I79_006766 – Importin subunit alpha in Cricetulus griseus [G3H8Q6]

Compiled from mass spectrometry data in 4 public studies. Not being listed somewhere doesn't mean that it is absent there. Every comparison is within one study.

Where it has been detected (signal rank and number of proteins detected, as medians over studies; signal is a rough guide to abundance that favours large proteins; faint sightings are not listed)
- V79 cells — #700 of 2200 (1 study)
- CHO-K1 cells — #1000 of 4400 (3 studies, 440 to 1900)
- CHO-K1GS cells — #1900 of 4700 (1 study)